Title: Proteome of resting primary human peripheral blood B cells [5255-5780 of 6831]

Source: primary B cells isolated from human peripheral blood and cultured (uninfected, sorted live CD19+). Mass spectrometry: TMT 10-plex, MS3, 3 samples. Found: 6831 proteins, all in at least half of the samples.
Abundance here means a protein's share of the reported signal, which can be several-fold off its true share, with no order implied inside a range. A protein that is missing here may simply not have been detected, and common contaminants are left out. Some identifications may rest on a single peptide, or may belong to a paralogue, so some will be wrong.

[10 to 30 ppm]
AAAS
ABHD10
ABITRAM
ACOT13
ACP6
ACTG1
ACTR6
ADI1
AHR
AK6
AKAP5
ALCAM
ALG11
ALG13
ALG2
ALPL
ANKRD26
AP1S1
AP5S1
APC
APOBEC3D
APOO
APPL2
ARHGEF5
ARK2N
ARMC10
ARMCX2
ARNT
ASCC2
ASXL1
ATF7
ATG101
ATG13
ATG2A
ATXN7L3
B3GLCT
BACC1
BAG4
BARD1
BICD1
BICRA
BICRAL
BIRC2
BMPR2
BNIP3L
BOLA3
BRI3
BRMS1L
BST2
BTG1
BTN3A2
C16orf87
C18orf32
C1GALT1
C1orf198
C1QBP
C2CD2L
C2orf69
C4A
C5orf24
C8orf33
CACNA1A
CAMKK1
CAMKK2
CAV1
CCDC174
CCDC77
CCNL1
CD151
CD274
CD47
CD83
CDC26
CDC42SE1
CDK2AP2
CDK5
CDK8
CDK9
CEP78
CEP95
CERS2
CFAP97
CHCHD1
CHP1
CHURC1
CINP
CISD2
CLASRP
CLEC17A
CLEC4A
CMC1
CMIP
CMPK2
CNOT8
COA1
COA3
COMMD8
COPE
COX14
COX16
COX18
CRELD1
CTH
CTU2
CYB5R2
DAP3
DAZAP1
DCAF10
DCAF15
DCLK2
DCTD
DDI2
DDTL
DGKD
DHRS1
DHX34
DHX40
DNAJA4
DNAJB12
DNPH1
DPAGT1
DPH7
DUSP3
EDRF1
EHHADH
ELK1
ELOF1
ELOVL5
EMB
EMC3
ENOSF1
ENTPD5
EPB41L5
EPM2AIP1
EPN2
ERAL1
ERI1
ETHE1
ETV6
EVI5
EXOSC5
FAM133A
FASTKD3
FAU
FBXL3
FBXO30
FBXO33
FBXO42
FBXO7
FCRL3
FDX1
FLCN
FPGT
FRMD8
GAB2
GAPDHS
GBA1
GDAP2
GDE1
GDPGP1
GEMIN6
GET3
GFOD1
GLUL
GMEB2
GNE
GNG5
GNGT2
GOLGA7
GPN1
GSK3B
GSPT2
HACE1
HAUS2
HAUS3
HDAC10
HEATR6
HERPUD1
HGH1
HMGXB3
HMGXB4
HMOX1
HOMER1
HSPA13
HSPA1L
HSPA2
HSPB1
IAH1
IFT27
IFT81
IKZF2
IL10RB
IL17RA
IL3RA
INO80B
INPP1
INPP4A
INTS2
IQCB1
ISOC1
ISYNA1
JMJD6
JTB
KAT2B
KBTBD4
KCTD12
KDM4C
KEAP1
KIAA0586
KIF1C
KIF21A
KLF12
KLF3
KLHDC4
KLHL11
KLHL6
KPNA2
LAMC1
LAMTOR1
LCK
LDAH
LIAS
LLGL1
LLPH
LMCD1
LRRK1
LSM12
LSM8
LSR
LTV1
LYRM2
LZTR1
MAD2L1BP
MAFG
MAN1A2
MAP4K3
MAP9
MAPK8
MAPK9
MBD3
MCAT
MCM8
MCTP1
MED27
METTL15
METTL18
METTL25
METTL2A
MFSD6
MICOS13
MICU2
MIF4GD
MITD1
MLF2
MLLT10
MOCS2
MPHOSPH9
MRNIP
MRPL28
MRPL35
MRPS10
MRPS17
MRPS21
MRPS6
MSANTD2
MTCH1
MTERF1
MTERF3
MTX3
MXRA7
MYL9
N4BP2L2
NAA30
NAB2
NABP2
NAGPA
NAPB
NCDN
NCEH1
NDUFA1
NDUFAF3
NEB
NENF
NFIA
NFKBIE
NHEJ1
NKAPD1
NLRX1
NME1
NMRAL1
NOP10
NOPCHAP1
NOTCH1
NPC1
NPRL2
NT5DC3
NUBP1
NUDT1
NUDT15
OCIAD2
OCRL
OGFOD2
ORMDL2
P3H1
PANK2
PARVG
PCGF2
PDCD2L
PDE3B
PDLIM7
PDRG1
PDZD8
PEG10
PELI2
PEX6
PGRMC1
PHLPP2
PIGO
PIK3R2
PLCB3
PLEKHM1
PLGRKT
PLXNA1
PMF1
PNPLA4
PNPLA7
POGLUT3
POLD4
POLH
POLR1C
POLR2F
POLR2G
POLR2K
PRC1
PRICKLE1
PRIMPOL
PRKAB1
PSMB5
PSMB6
PSMF1
PSMG1
PSMG4
PTPN9
PTRH1
PUS3
PYCARD
QTRT2
RAB27A
RAB31
RAB39A
RAB5IF
RABEPK
RABGGTB
RAD9A
RAP2C
RBBP8
RBMS2
RC3H2
RCBTB1
RCC1L
RFK
RGS10
RHEB
RIDA
RLIG1
RNASE6
RNASEH1
RNASEH2C
RNF14
RNF141
RNF170
RNF216
RPL39
RPP25L
RSL24D1
RTTN
RUBCNL
RUNX3
SAP30
SASS6
SCAPER
SCRN3
SCYL3
SDHAF4
SELENOS
SERINC3
SFMBT1
SH3BP5L
SHARPIN
SHPK
SIDT2
SIGLEC5
SIRT6
SKI
SLC12A2
SLC16A3
SLC27A2
SLC33A1
SLC35B2
SLC35C1
SLC35F6
SLC38A10
SLC9A1
SLC9A9
SMG5
SMIM12
SMIM8
SMPD2
SMUG1
SMYD4
SNAPC1
SNRPD1
SNX15
SNX19
SORBS3
SPATA2
SPDL1
SPPL2B
SQLE
SRC
SREK1IP1
SSBP2
SSBP3
SSR3
STARD5
STARD9
STAT4
STK17A
STXBP5
SURF4
SYNJ2BP
SYNPO
TADA2B
TAF13
TAPBPL
TARBP1
TAX1BP3
TBC1D25
TBC1D4
TBRG1
TCAF1
TCHP
TELO2
TENT2
TEX2
TEX264
TFDP1
THOC6
TIMM22
TLNRD1
TM7SF2
TMC8
TMED4
TMEM102
TMEM165
TMEM186
TMEM205
TMEM33
TMEM94
TMT1B
TMX2
TNFAIP8L2
TNKS
TOM1L2
TPMT
TRAPPC1
TRAPPC14
TRIM13
TRIM44
TRIP6
TRMT11
TRPM7
TSC22D2
TSEN54
TSR3
TTC17
TTC38
TTPAL
TUBB4B
TXN2
TYW5
UBE2R2
UBE3C
UEVLD
UQCC1
URGCP
USP1
USP32
USP42
USP6NL
VGLL4
VPS25
VRK2
WBP4
WDR41
WDR45
WDR6
WDR77
WHAMM
WRAP73
WWP1
XPA
XPR1
YBEY
YDJC
YJU2B
YPEL5
ZBP1
ZBTB48
ZBTB5
ZBTB7B
ZCRB1
ZDHHC13
ZNF184
ZNF264
ZNF317
ZNF385A
ZNF410
ZNF579
ZNF691
ZNF813
ZNG1A
ZNHIT1
ZRSR2
ZSCAN21
ZSWIM8